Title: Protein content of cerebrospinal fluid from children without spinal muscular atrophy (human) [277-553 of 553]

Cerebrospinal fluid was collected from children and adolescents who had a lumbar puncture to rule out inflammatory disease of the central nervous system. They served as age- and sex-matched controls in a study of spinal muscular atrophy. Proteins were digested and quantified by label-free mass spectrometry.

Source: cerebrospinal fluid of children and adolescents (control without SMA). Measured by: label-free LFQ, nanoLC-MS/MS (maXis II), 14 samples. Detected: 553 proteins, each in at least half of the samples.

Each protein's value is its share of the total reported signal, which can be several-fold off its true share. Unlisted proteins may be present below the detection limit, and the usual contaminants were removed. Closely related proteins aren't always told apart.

gene	abundance (ppm)
LYVE1	210
ISLR	210
GOT1	200
DNER	200
YWHAZ	200
F10	200
SEMA7A	200
HGFAC	200
MAN1A1	200
PTPRG	200
TMEM132A	200
FSTL1	200
FUCA1	190
MMRN2	190
KLKB1	190
NLGN1	190
NTRK2	190
IL6ST	190
SPON1	180
EPHA5	180
ATP6AP2	180
ECM2	170
CDH4	170
PPIB	170
HSPA5	170
C4BPA	170
SELL	170
TCN2	170
NID1	170
NRN1	170
FAT2	170
IGKV1-33/IGKV1D-33	170
ITIH5	170
PCDHGC5	160
VCAN	160
CFD	160
PTPRS	160
TPP1	160
FMOD	160
CLSTN3	160
GNPTG	160
CD163	160
LDHA	150
COL6A3	150
IGHV3-49	150
MEGF10	150
PRKCSH	150
PCDH1	150
FSTL4	150
PEBP4	150
VSIG4	150
SERPINA5	150
PTPRD	150
PRDX2	150
GFRA2	150
VCAM1	150
CPVL	150
MFGE8	140
MOG	140
RGMA	140
CTBS	140
QPCT	140
RGMB	140
APOL1	140
IGLV3-21	140
LTBP1	140
ICOSLG	140
FGFR2	140
THBS4	140
RTN4R	140
VASN	140
MASP1	140
CFHR2	140
ADGRL1	140
EFEMP2	140
PTPRF	130
GRIA4	130
RTN4RL2	130
LRRC4B	130
TNXB	130
CNTFR	130
IGFBP3	130
ENDOD1	130
BPNT2	130
CHRDL1	130
JAM2	130
SUSD5	130
FGFR1	130
EPHA7	130
GPR37	130
FBLN2	130
IGFBP5	120
FRZB	120
BCHE	120
HLA-A	120
PRCP	120
EXTL2	120
POMGNT1	120
NID2	120
TGOLN2	120
PLXNB2	120
IGLV3-25	120
MAN2A2	120
ATRN	120
HABP2	120
LRP1	120
ADGRB2	120
CARTPT	120
CPQ	120
HSP90B1	120
MT3	120
AXL	120
SHBG	120
PGK1	120
TAC3	110
L1CAM	110
FABP5	110
AEBP1	110
CHRD	110
TNFRSF21	110
PCDHAC2	100
CPN2	100
ITIH3	100
OMD	100
OAF	100
MINPP1	100
IDS	100
TUBA1B/TUBA1C/TUBA1A/…	100
PPIC	100
FETUB	100
IGKV3-11/IGKV3D-11	100
LAMC1	100
MARCKS	99
MANSC1	99
CDH6	98
IGFALS	98
MFAP4	96
LTBP4	95
ADGRL3	94
ROBO1	94
CANT1	93
HYOU1	92
MANBA	91
CNTN4	91
IGLV3-19	91
SPOCK3	90
FBN1	89
EFNB2	88
GAP43	88
GALNT2	88
ADAMTS1	88
KIT	87
H2AC14/H2AC12/H2AJ/…	87
HEXB	87
TMEM132D	85
SLC3A2	85
CDH15	84
SPINT2	84
CCN2	83
GDI1	83
H2BC13/H2BC14/H2BC15/…	83
TNR	83
IGHV3-64D	82
MEGF9	82
CALB1	81
THBS2	78
DDAH1	78
LAMB1	77
SPTA1	77
ART3	76
SEMA6D	76
S100A9	76
GSTP1	75
PAPLN	74
GAS6	73
SGCE	73
C1RL	73
NXPH1	73
CNTNAP2	72
GDA	71
F13B	71
VIM	71
PRG4	70
IGHV1-46	70
LINGO1	69
CD5L	68
CTSC	68
CNTN6	67
PLD3	67
HS6ST3	66
DPP7	65
CHAD	65
F9	64
PCDH8	64
B4GALT1	64
TUBB4B/TUBB4A	64
PCMT1	63
LAMA2	63
HEXA	63
LCP1	60
GALNT7	59
CLEC11A	59
CAMK2A	58
COTL1	58
NECTIN1	57
NAXE	56
GGH	56
SEMA4B	55
IGKV1D-39/IGKV1-39	54
FSTL5	54
NPTX2	54
MST1/MST1L	54
FOLR1	53
EEF1A1/EEF1A1P5/EEF1A2	52
HSP90AB1	51
LGALS1	51
MAN2A1	50
ADGRB1	49
BGN	47
PCSK2	46
HSPA8	45
HBD	44
PCDHGC3	44
RNASE4	43
CDH8	43
PDIA3	43
MRC2	41
YWHAE	41
PODXL2	40
IGHD	40
CLN5	39
PCDH7	38
MSN	38
LAMB2	36
AP2B1	35
SELENBP1	35
LTBP2	34
HBG1	34
THBS1	34
LRRN1	33
UNC5C	32
NLGN4Y/NLGN4X	32
QSOX2	32
GLRX	31
PCDH17	30
GPC1	29
NRP1	28
ICAM5	28
FRRS1L	28
CXADR	28
NAGLU	27
PRDX6	27
TPM4	27
H1-2	27
DSC2	26
SORL1	26
HEG1	24
CKM	24
HTRA1	23
JAM3	22
CNTN3	22
NTRK3	22
POSTN	20
IGFBPL1	19
GDI2	16
MYH9	15
ANXA2/ANXA2P2	13
TNC	13
CAT	10
ERAP1	10
SLC4A1	9.2
CA1	5.5
CA2	3.6
ANK1	3.5
SPTB	2.9
DSP	1.2
MYH2	1.1